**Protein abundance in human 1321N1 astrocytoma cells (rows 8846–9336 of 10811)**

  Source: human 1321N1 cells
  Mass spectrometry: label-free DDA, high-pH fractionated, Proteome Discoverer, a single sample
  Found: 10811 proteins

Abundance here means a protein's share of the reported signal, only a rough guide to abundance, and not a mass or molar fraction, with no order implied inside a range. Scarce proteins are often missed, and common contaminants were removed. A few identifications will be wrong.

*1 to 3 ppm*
  APH1A – Gamma-secretase subunit APH-1A
  ATPSCKMT – ATP synthase subunit C lysine N-methyltransferase
  BCL2 – Apoptosis regulator Bcl-2
  BMP1 – Bone morphogenetic protein 1
  CACNB3 – Voltage-dependent L-type calcium channel subunit beta-3
  CPE – Carboxypeptidase E
  DDX12P – Putative ATP-dependent DNA helicase DDX12
  DUSP22 – Dual specificity protein phosphatase 22
  E2F3 – Transcription factor E2F3
  GCNT2 – N-acetyllactosaminide beta-1,6-N-acetylglucosaminyl-transferase
  GRIP1 – Glutamate receptor-interacting protein 1
  HDAC9 – Histone deacetylase 9
  INIP – SOSS complex subunit C
  KLK10 – Kallikrein-10
  LNX2 – Ligand of Numb protein X 2
  LONRF2 – LON peptidase N-terminal domain and RING finger protein 2
  MBTD1 – MBT domain-containing protein 1
  MOSPD1 – Motile sperm domain-containing protein 1
  NABP2 – SOSS complex subunit B1
  PCDHGB5 – Protocadherin gamma-B5
  RELT – Tumor necrosis factor receptor superfamily member 19L
  SEMA6A – Semaphorin-6A
  SPRED2 – Sprouty-related, EVH1 domain-containing protein 2
  TSPAN18 – Tetraspanin-18
  UBB – Polyubiquitin-B
  UBE2Q2 – Ubiquitin-conjugating enzyme E2 Q2
  ZFP30 – Zinc finger protein 30 homolog
  ZNF552 – Zinc finger protein 552
  ZNF594 – Zinc finger protein 594
  ZNF653 – Zinc finger protein 653
  ZNF71 – Endothelial zinc finger protein induced by tumor necrosis factor alpha
  ZSCAN18 – Zinc finger and SCAN domain-containing protein 18

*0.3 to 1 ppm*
  AADAT – Kynurenine/alpha-aminoadipate aminotransferase, mitochondrial
  ABCA1 – Phospholipid-transporting ATPase ABCA1
  ABHD17A – Alpha/beta hydrolase domain-containing protein 17A
  ACADL – Long-chain specific acyl-CoA dehydrogenase, mitochondrial
  ACTA1 – Actin, alpha skeletal muscle
  ACY3 – N-acyl-aromatic-L-amino acid amidohydrolase (carboxylate-forming)
  ACYP2 – Acylphosphatase-2
  ADAM22 – Disintegrin and metalloproteinase domain-containing protein 22
  ADGRA2 – Adhesion G protein-coupled receptor A2
  ADGRL1 – Adhesion G protein-coupled receptor L1
  AFAP1L2 – Actin filament-associated protein 1-like 2
  AJM1 – Apical junction component 1 homolog
  ALDH3A1 – Aldehyde dehydrogenase, dimeric NADP-preferring
  ALPK1 – Alpha-protein kinase 1
  ANKH – Mineralization regulator ANKH
  ANKRD22 – Ankyrin repeat domain-containing protein 22
  ANO9 – Anoctamin-9
  APBA3 – Amyloid-beta A4 precursor protein-binding family A member 3
  APOBR – Apolipoprotein B receptor
  ARHGAP27 – Rho GTPase-activating protein 27
  ARHGAP28 – Rho GTPase-activating protein 28
  ARHGEF19 – Rho guanine nucleotide exchange factor 19
  ARL10 – ADP-ribosylation factor-like protein 10
  ARL16 – ADP-ribosylation factor-like protein 16
  ARMC7 – Armadillo repeat-containing protein 7
  ATP2C2 – Calcium-transporting ATPase type 2C member 2
  ATP5MK – ATP synthase F(0) complex subunit k, mitochondrial
  ATXN7 – Ataxin-7
  AUNIP – Aurora kinase A- and ninein-interacting protein
  AURKAIP1 – Small ribosomal subunit protein mS38
  B9D2 – B9 domain-containing protein 2
  BAHCC1 – BAH and coiled-coil domain-containing protein 1
  BARHL2 – BarH-like 2 homeobox protein
  BBS9 – Protein PTHB1
  BCAS4 – Breast carcinoma-amplified sequence 4
  BCL7A – B-cell CLL/lymphoma 7 protein family member A
  BMAL2 – Basic helix-loop-helix ARNT-like protein 2
  BNIP2 – BCL2/adenovirus E1B 19 kDa protein-interacting protein 2
  BORA – Protein aurora borealis
  BORCS7 – BLOC-1-related complex subunit 7
  BRWD3 – Bromodomain and WD repeat-containing protein 3
  C19orf25 – UPF0449 protein C19orf25
  C2orf68 – UPF0561 protein C2orf68
  C9orf40 – Uncharacterized protein C9orf40
  C9orf85 – Uncharacterized protein C9orf85
  CA8 – Carbonic anhydrase-related protein
  CALHM5 – Calcium homeostasis modulator protein 5
  CAMKV – CaM kinase-like vesicle-associated protein
  CASTOR1 – Cytosolic arginine sensor for mTORC1 subunit 1
  CBFA2T2 – Protein CBFA2T2
  CCDC15 – Coiled-coil domain-containing protein 15
  CCDC167 – Coiled-coil domain-containing protein 167
  CCDC28A – Coiled-coil domain-containing protein 28A
  CCDC32 – Coiled-coil domain-containing protein 32
  CCDC61 – Centrosomal protein CCDC61
  CCNQ – Cyclin-Q
  CD68 – Macrosialin
  CDA – Cytidine deaminase
  CDC26 – Anaphase-promoting complex subunit CDC26
  CDK18 – Cyclin-dependent kinase 18
  CEP104 – Centrosomal protein of 104 kDa
  CEP112 – Centrosomal protein of 112 kDa
  CEP83 – Centrosomal protein of 83 kDa
  CERS4 – Ceramide synthase 4
  CHST10 – Carbohydrate sulfotransferase 10
  CLCN2 – Chloride channel protein 2
  CLCN5 – H(+)/Cl(-) exchange transporter 5
  CLIP4 – CAP-Gly domain-containing linker protein 4
  CLN3 – Battenin
  CLSTN3 – Calsyntenin-3
  CNNM2 – Metal transporter CNNM2
  COA5 – Cytochrome c oxidase assembly factor 5
  COCH – Cochlin
  COL14A1 – Collagen alpha-1(XIV) chain
  COL17A1 – Collagen alpha-1(XVII) chain
  CRACDL – CRACD-like protein
  CRIP1 – Cysteine-rich protein 1
  CSAD – Cysteine sulfinic acid decarboxylase
  CSF2RA – Granulocyte-macrophage colony-stimulating factor receptor subunit alpha
  CTSH – Pro-cathepsin H
  CTSS – Cathepsin S
  CYP1B1 – Cytochrome P450 1B1
  CYP27C1 – Cytochrome P450 27C1
  DCAF4 – DDB1- and CUL4-associated factor 4
  DENND1B – DENN domain-containing protein 1B
  DENND5B – DENN domain-containing protein 5B
  DGKE – Diacylglycerol kinase epsilon
  DHDDS – Dehydrodolichyl diphosphate synthase complex subunit DHDDS
  DHRS2 – Dehydrogenase/reductase SDR family member 2, mitochondrial
  DMRT1 – Doublesex- and mab-3-related transcription factor 1
  DNAAF9 – Dynein axonemal assembly factor 9
  DNAJC28 – DnaJ homolog subfamily C member 28
  DNASE1L1 – Deoxyribonuclease-1-like 1
  DOCK2 – Dedicator of cytokinesis protein 2
  DTD2 – D-aminoacyl-tRNA deacylase 2
  DTNA – Dystrobrevin alpha
  DYNLT2B – Dynein light chain Tctex-type protein 2B
  E4F1 – Transcription factor E4F1
  EFHC1 – EF-hand domain-containing protein 1
  EHD3 – EH domain-containing protein 3
  EID1 – EP300-interacting inhibitor of differentiation 1
  EIF1 – Eukaryotic translation initiation factor 1
  EIF4E3 – Eukaryotic translation initiation factor 4E type 3
  EIF4EBP2 – Eukaryotic translation initiation factor 4E-binding protein 2
  EIF5A2 – Eukaryotic translation initiation factor 5A-2
  ELAVL2 – ELAV-like protein 2
  ELK3 – ETS domain-containing protein Elk-3
  ELMO1 – Engulfment and cell motility protein 1
  EMILIN2 – EMILIN-2
  ENPEP – Glutamyl aminopeptidase
  ENPP4 – Bis(5'-adenosyl)-triphosphatase ENPP4
  ENTREP3 – Protein ENTREP3
  EP400P1 – Putative EP400-like protein
  EPHA1 – Ephrin type-A receptor 1
  ERCC6L2 – DNA excision repair protein ERCC-6-like 2
  ETV4 – ETS translocation variant 4
  EYA4 – Protein phosphatase EYA4
  EZH1 – Histone-lysine N-methyltransferase EZH1
  FAAP20 – Fanconi anemia core complex-associated protein 20
  FAM110C – Protein FAM110C
  FAM124A – Protein FAM124A
  FAM13A – Protein FAM13A
  FAM13B – Protein FAM13B
  FAM168A – Protein FAM168A
  FAM200C – Protein FAM200C
  FAM221A – Protein FAM221A
  FAM53C – Protein FAM53C
  FAT2 – Protocadherin Fat 2
  FAT4 – Protocadherin Fat 4
  FBF1 – Fas-binding factor 1
  FBXL2 – F-box/LRR-repeat protein 2
  FBXO6 – F-box only protein 6
  FGGY – FGGY carbohydrate kinase domain-containing protein
  FILIP1 – Filamin-A-interacting protein 1
  FLI1 – Friend leukemia integration 1 transcription factor
  FMO1 – Flavin-containing monooxygenase 1
  FNIP2 – Folliculin-interacting protein 2
  FOXG1 – Forkhead box protein G1
  FOXP2 – Forkhead box protein P2
  FOXR2 – Forkhead box protein R2
  FRK – Tyrosine-protein kinase FRK
  FRMD3 – FERM domain-containing protein 3
  G2E3 – G2/M phase-specific E3 ubiquitin-protein ligase
  GABRA3 – Gamma-aminobutyric acid receptor subunit alpha-3
  GCNT1 – Beta-1,3-galactosyl-O-glycosyl-glycoprotein beta-1,6-N-acetylglucosaminyltransferase
  GLI4 – Zinc finger protein GLI4
  GLUD2 – Glutamate dehydrogenase 2, mitochondrial
  GON7 – EKC/KEOPS complex subunit GON7
  GPATCH3 – G patch domain-containing protein 3
  GPM6A – Neuronal membrane glycoprotein M6-a
  GPR161 – G-protein coupled receptor 161
  GPR39 – G-protein coupled receptor 39
  GPRC5B – G-protein coupled receptor family C group 5 member B
  GPRC5C – G-protein coupled receptor family C group 5 member C
  GRHL1 – Grainyhead-like protein 1 homolog
  H2BC20P – Putative histone H2B type 2-C
  HAAO – 3-hydroxyanthranilate 3,4-dioxygenase
  HELQ – Helicase POLQ-like
  HEPH – Hephaestin
  HERPUD2 – Homocysteine-responsive endoplasmic reticulum-resident ubiquitin-like domain member 2 protein
  HES1 – Transcription factor HES-1
  HIF1A – Hypoxia-inducible factor 1-alpha
  HIGD2A – HIG1 domain family member 2A, mitochondrial
  HLA-DMA – HLA class II histocompatibility antigen, DM alpha chain
  HOXA5 – Homeobox protein Hox-A5
  HOXB9 – Homeobox protein Hox-B9
  HRH1 – Histamine H1 receptor
  HSF2 – Heat shock factor protein 2
  HYCC2 – Hyccin 2
  HYKK – Hydroxylysine kinase
  ID4 – DNA-binding protein inhibitor ID-4
  IFFO1 – Non-homologous end joining factor IFFO1
  IFNAR1 – Interferon alpha/beta receptor 1
  IFTAP – Intraflagellar transport-associated protein
  IGFBP2 – Insulin-like growth factor-binding protein 2
  IGFN1 – Immunoglobulin-like and fibronectin type III domain-containing protein 1
  INSYN2B – Protein INSYN2B
  IPMK – Inositol polyphosphate multikinase
  IRAG2 – Inositol 1,4,5-triphosphate receptor associated 2
  ISL2 – Insulin gene enhancer protein ISL-2
  ITGA8 – Integrin alpha-8
  ITGA9 – Integrin alpha-9
  ITGBL1 – Integrin beta-like protein 1
  IVL – Involucrin
  JAK2 – Tyrosine-protein kinase JAK2
  JARID2 – Protein Jumonji
  JMJD7 – Bifunctional peptidase and (3S)-lysyl hydroxylase JMJD7
  JRK – Jerky protein homolog
  KCTD14 – BTB/POZ domain-containing protein KCTD14
  KCTD2 – BTB/POZ domain-containing protein KCTD2
  KCTD6 – BTB/POZ domain-containing protein KCTD6
  KLB – Beta-klotho
  KLF10 – Krueppel-like factor 10
  KLF3 – Krueppel-like factor 3
  KRTCAP3 – Keratinocyte-associated protein 3
  L3MBTL4 – Lethal(3)malignant brain tumor-like protein 4
  LANCL3 – LanC-like protein 3
  LCA5 – Lebercilin
  LCK – Tyrosine-protein kinase Lck
  LCOR – Ligand-dependent corepressor
  LDHC – L-lactate dehydrogenase C chain
  LDHD – Probable D-lactate dehydrogenase, mitochondrial
  LGR4 – Leucine-rich repeat-containing G-protein coupled receptor 4
  LHX2 – LIM/homeobox protein Lhx2
  LIN52 – Protein lin-52 homolog
  LMX1B – LIM homeobox transcription factor 1-beta
  LRP3 – Low-density lipoprotein receptor-related protein 3
  LRP4 – Low-density lipoprotein receptor-related protein 4
  LRRC3 – Leucine-rich repeat-containing protein 3
  LSAMP – Limbic system-associated membrane protein
  LTBR – Tumor necrosis factor receptor superfamily member 3
  LUM – Lumican
  LYRM1 – LYR motif-containing protein 1
  MAFK – Transcription factor MafK
  MAGEA10 – Melanoma-associated antigen 10
  MANBAL – Protein MANBAL
  MAP3K8 – Mitogen-activated protein kinase kinase kinase 8
  MARCHF3 – E3 ubiquitin-protein ligase MARCHF3
  MARVELD1 – MARVEL domain-containing protein 1
  MBOAT1 – Membrane-bound glycerophospholipid O-acyltransferase 1
  MCOLN2 – Mucolipin-2
  MEF2C – Myocyte-specific enhancer factor 2C
  MEIOC – Meiosis-specific coiled-coil domain-containing protein MEIOC
  MEIS2 – Homeobox protein Meis2
  MEX3B – RNA-binding protein MEX3B
  MINDY2 – Ubiquitin carboxyl-terminal hydrolase MINDY-2
  MIPOL1 – Mirror-image polydactyly gene 1 protein
  MLLT6 – Protein AF-17
  MMP15 – Matrix metalloproteinase-15
  MMP24OS – Protein MMP24OS
  MOXD1 – DBH-like monooxygenase protein 1
  MPDU1 – Mannose-P-dolichol utilization defect 1 protein
  MSRB2 – Methionine-R-sulfoxide reductase B2, mitochondrial
  MTERF2 – Transcription termination factor 2, mitochondrial
  MTHFD2L – Bifunctional methylenetetrahydrofolate dehydrogenase/cyclohydrolase 2, mitochondrial
  NAAA – N-acylethanolamine-hydrolyzing acid amidase
  NAALAD2 – N-acetylated-alpha-linked acidic dipeptidase 2
  NAPB – Beta-soluble NSF attachment protein
  NAPEPLD – N-acyl-phosphatidylethanolamine-hydrolyzing phospholipase D
  NCR3LG1 – Natural cytotoxicity triggering receptor 3 ligand 1
  NDUFA1 – NADH dehydrogenase [ubiquinone] 1 alpha subcomplex subunit 1
  NDUFAF8 – NADH dehydrogenase [ubiquinone] 1 alpha subcomplex assembly factor 8
  NEBL – Nebulette
  NINJ1 – Ninjurin-1
  NOS3 – Nitric oxide synthase 3
  NOVA1 – RNA-binding protein Nova-1
  NR1D2 – Nuclear receptor subfamily 1 group D member 2
  NR2F1 – COUP transcription factor 1
  NXPE3 – NXPE family member 3
  ODAD4 – Outer dynein arm-docking complex subunit 4
  ODF2L – Protein BCAP
  ORAI1 – Calcium release-activated calcium channel protein 1
  PABIR1 – PPP2R1A-PPP2R2A-interacting phosphatase regulator 1
  PACRGL – PACRG-like protein
  PAX6 – Paired box protein Pax-6
  PCDHB14 – Protocadherin beta-14
  PCDHGB2 – Protocadherin gamma-B2
  PCK1 – Phosphoenolpyruvate carboxykinase, cytosolic [GTP]
  PDCD1LG2 – Programmed cell death 1 ligand 2
  PDE4A – 3',5'-cyclic-AMP phosphodiesterase 4A
  PDE8B – High affinity cAMP-specific and IBMX-insensitive 3',5'-cyclic phosphodiesterase 8B
  PDGFC – Platelet-derived growth factor C
  PDIK1L – Serine/threonine-protein kinase PDIK1L
  PGLYRP2 – N-acetylmuramoyl-L-alanine amidase
  PHYKPL – 5-phosphohydroxy-L-lysine phospho-lyase
  PIGQ – Phosphatidylinositol N-acetylglucosaminyltransferase subunit Q
  PJA1 – E3 ubiquitin-protein ligase Praja-1
  PKLR – Pyruvate kinase PKLR
  PLD6 – Mitochondrial cardiolipin hydrolase
  PLEKHG1 – Pleckstrin homology domain-containing family G member 1
  PLXNA3 – Plexin-A3
  PNMA3 – Paraneoplastic antigen Ma3
  POLD4 – DNA polymerase delta subunit 4
  POLE4 – DNA polymerase epsilon subunit 4
  POLR3GL – DNA-directed RNA polymerase III subunit RPC7-like
  POLR3K – DNA-directed RNA polymerase III subunit RPC10
  POMT2 – Protein O-mannosyl-transferase 2
  PON3 – Serum paraoxonase/lactonase 3
  PPM1E – Protein phosphatase 1E
  PREX1 – Phosphatidylinositol 3,4,5-trisphosphate-dependent Rac exchanger 1 protein
  PSD4 – PH and SEC7 domain-containing protein 4
  PSEN2 – Presenilin-2
  PSMB10 – Proteasome subunit beta type-10
  PTPN18 – Tyrosine-protein phosphatase non-receptor type 18
  PTPN4 – Tyrosine-protein phosphatase non-receptor type 4
  PTPRU – Receptor-type tyrosine-protein phosphatase U
  PXMP2 – Peroxisomal membrane protein 2
  R3HDM2 – R3H domain-containing protein 2
  RAB17 – Ras-related protein Rab-17
  RARB – Retinoic acid receptor beta
  RASGRP1 – RAS guanyl-releasing protein 1
  RASSF5 – Ras association domain-containing protein 5
  RBL2 – Retinoblastoma-like protein 2
  RBP7 – Retinoid-binding protein 7
  RCOR2 – REST corepressor 2
  RCSD1 – CapZ-interacting protein
  RERG – Ras-related and estrogen-regulated growth inhibitor
  RETREG1 – Reticulophagy regulator 1
  RFESD – Rieske domain-containing protein
  RFLNB – Refilin-B
  RGS20 – Regulator of G-protein signaling 20
  RHOD – Rho-related GTP-binding protein RhoD
  RILP – Rab-interacting lysosomal protein
  RIPOR2 – Rho family-interacting cell polarization regulator 2
  RNF122 – RING finger protein 122
  RNF223 – RING finger protein 223
  RNF6 – E3 ubiquitin-protein ligase RNF6
  ROGDI – Protein rogdi homolog
  ROS1 – Proto-oncogene tyrosine-protein kinase ROS
  RPP21 – Ribonuclease P protein subunit p21
  RTKN2 – Rhotekin-2
  RTN2 – Reticulon-2
  RUBCN – Run domain Beclin-1-interacting and cysteine-rich domain-containing protein
  RXYLT1 – Ribitol-5-phosphate xylosyltransferase 1
  SANBR – SANT and BTB domain regulator of class switch recombination
  SCMH1 – Polycomb protein SCMH1
  SDK1 – Protein sidekick-1
  SEMA3B – Semaphorin-3B
  SERTAD4 – SERTA domain-containing protein 4
  SFMBT2 – Scm-like with four MBT domains protein 2
  SGK1 – Serine/threonine-protein kinase Sgk1
  SGSM2 – Small G protein signaling modulator 2
  SH3GL2 – Endophilin-A1
  SH3RF2 – E3 ubiquitin-protein ligase SH3RF2
  SH3TC2 – SH3 domain and tetratricopeptide repeat-containing protein 2
  SIRT3 – NAD-dependent protein deacetylase sirtuin-3, mitochondrial
  SIX5 – Homeobox protein SIX5
  SLC12A7 – Solute carrier family 12 member 7
  SLC18B1 – MFS-type transporter SLC18B1
  SLC25A16 – Solute carrier family 25 member 16
  SLC25A28 – Mitoferrin-2
  SLC26A11 – Sodium-independent sulfate anion transporter
  SLC35B3 – Adenosine 3'-phospho 5'-phosphosulfate transporter 2
  SLC37A4 – Glucose-6-phosphate exchanger SLC37A4
  SLC49A4 – Solute carrier family 49 member 4
  SLC4A4 – Electrogenic sodium bicarbonate cotransporter 1
  SLC5A1 – Sodium/glucose cotransporter 1
  SLC67A1 – Solute carrier family 67 member A1
  SLCO3A1 – Solute carrier organic anion transporter family member 3A1
  SLCO4A1 – Solute carrier organic anion transporter family member 4A1
  SLITRK1 – SLIT and NTRK-like protein 1
  SMAD9 – Mothers against decapentaplegic homolog 9
  SMDT1 – Essential MCU regulator, mitochondrial
  SMO – Protein smoothened
  SNAPC5 – snRNA-activating protein complex subunit 5
  SPATA13 – Spermatogenesis-associated protein 13
  SPOCK2 – Testican-2
  SPPL3 – Signal peptide peptidase-like 3
  SRF – Serum response factor
  SRGAP3 – SLIT-ROBO Rho GTPase-activating protein 3
  SS18L2 – SS18-like protein 2
  SSBP3 – Single-stranded DNA-binding protein 3
  ST3GAL5 – Lactosylceramide alpha-2,3-sialyltransferase
  STARD4 – StAR-related lipid transfer protein 4
  STEAP2 – Metalloreductase STEAP2
  STX11 – Syntaxin-11
  STX1A – Syntaxin-1A
  STXBP6 – Syntaxin-binding protein 6
  SULT1A1 – Sulfotransferase 1A1
  SULT1C4 – Sulfotransferase 1C4
  SYNE4 – Nesprin-4
  SYT7 – Synaptotagmin-7
  TARS3 – Threonine--tRNA ligase 2, cytoplasmic
  TBL1Y – F-box-like/WD repeat-containing protein TBL1Y
  TCF19 – Transcription factor 19
  TCF7 – Transcription factor 7
  TFAP2A – Transcription factor AP-2-alpha
  TFAP2C – Transcription factor AP-2 gamma
  TGDS – dTDP-D-glucose 4,6-dehydratase
  THAP1 – THAP domain-containing protein 1
  THSD1 – Thrombospondin type-1 domain-containing protein 1
  THUMPD2 – U6 snRNA (guanine-N(2))-methyltransferase THUMPD2
  TIFA – TRAF-interacting protein with FHA domain-containing protein A
  TIGD1 – Tigger transposable element-derived protein 1
  TM2D3 – TM2 domain-containing protein 3
  TMEM106A – Transmembrane protein 106A
  TMEM127 – Transmembrane protein 127
  TMEM147 – BOS complex subunit TMEM147
  TMEM242 – Transmembrane protein 242
  TMEM243 – Transmembrane protein 243
  TMEM50A – Transmembrane protein 50A
  TNFAIP8L3 – Tumor necrosis factor alpha-induced protein 8-like protein 3
  TOGARAM1 – TOG array regulator of axonemal microtubules protein 1
  TPGS1 – Tubulin polyglutamylase complex subunit 1
  TPK1 – Thiamine pyrophosphokinase 1
  TPRA1 – Transmembrane protein adipocyte-associated 1
  TRAM2 – Translocating chain-associated membrane protein 2
  TRANK1 – TPR and ankyrin repeat-containing protein 1
  TRIM45 – E3 ubiquitin-protein ligase TRIM45
  TRIM71 – E3 ubiquitin-protein ligase TRIM71
  TSNARE1 – t-SNARE domain-containing protein 1
  TSPAN1 – Tetraspanin-1
  TSR2 – Pre-rRNA-processing protein TSR2 homolog
  TSTD1 – Thiosulfate:glutathione sulfurtransferase
  TTC9 – Tetratricopeptide repeat protein 9A
  TTLL5 – Tubulin polyglutamylase TTLL5
  TUBB1 – Tubulin beta-1 chain
  TUBD1 – Tubulin delta chain
  UGT1A1 – UDP-glucuronosyltransferase 1A1
  UGT2B7 – UDP-glucuronosyltransferase 2B7
  UNC5B – Netrin receptor UNC5B
  UQCC3 – Ubiquinol-cytochrome-c reductase complex assembly factor 3
  USH1C – Harmonin
  USP18 – Ubl carboxyl-terminal hydrolase 18
  USP20 – Ubiquitin carboxyl-terminal hydrolase 20
  USP35 – Ubiquitin carboxyl-terminal hydrolase 35
  VEGFC – Vascular endothelial growth factor C
  VGF – Neurosecretory protein VGF
  VMP1 – Vacuole membrane protein 1
  WNK4 – Serine/threonine-protein kinase WNK4
  XDH – Xanthine dehydrogenase/oxidase
  YBX2 – Y-box-binding protein 2
  YIPF1 – Protein YIPF1
  ZBTB12 – Zinc finger and BTB domain-containing protein 12
  ZBTB41 – Zinc finger and BTB domain-containing protein 41
  ZBTB44 – Zinc finger and BTB domain-containing protein 44
  ZC3H12C – Probable ribonuclease ZC3H12C
  ZDHHC14 – Palmitoyltransferase ZDHHC14
  ZDHHC16 – Palmitoyltransferase ZDHHC16
  ZDHHC21 – Palmitoyltransferase ZDHHC21
  ZDHHC4 – Palmitoyltransferase ZDHHC4
  ZFP90 – Zinc finger protein 90 homolog
  ZIC2 – Zinc finger protein ZIC 2
  ZMAT5 – Zinc finger matrin-type protein 5
  ZNF124 – Zinc finger protein 124
  ZNF155 – Zinc finger protein 155
  ZNF160 – Zinc finger protein 160
  ZNF174 – Zinc finger protein 174
  ZNF200 – Zinc finger protein 200
  ZNF264 – Zinc finger protein 264
  ZNF275 – Zinc finger protein 275
  ZNF286A – Zinc finger protein 286A
  ZNF300 – Zinc finger protein 300
  ZNF302 – Zinc finger protein 302
  ZNF32 – Zinc finger protein 32
  ZNF329 – Zinc finger protein 329
  ZNF354C – Zinc finger protein 354C
  ZNF414 – Zinc finger protein 414
  ZNF419 – Zinc finger protein 419
  ZNF420 – Zinc finger protein 420
  ZNF483 – Zinc finger protein 483
  ZNF557 – Zinc finger protein 557
  ZNF563 – Zinc finger protein 563
  ZNF606 – Zinc finger protein 606
  ZNF628 – Zinc finger protein 628
  ZNF649 – Zinc finger protein 649
  ZNF670 – Zinc finger protein 670
  ZNF691 – Zinc finger protein 691
  ZNF697 – Zinc finger protein 697
  ZNF704 – Zinc finger protein 704
  ZNF76 – Zinc finger protein 76
  ZNF799 – Zinc finger protein 799
  ZNF829 – Zinc finger protein 829
  ZNF84 – Zinc finger protein 84
  ZNF852 – Zinc finger protein 852
  ZNG1B – Zinc-regulated GTPase metalloprotein activator 1B
  ZRANB1 – Ubiquitin thioesterase ZRANB1
  ZSCAN20 – Zinc finger and SCAN domain-containing protein 20
  ZSCAN31 – Zinc finger and SCAN domain-containing protein 31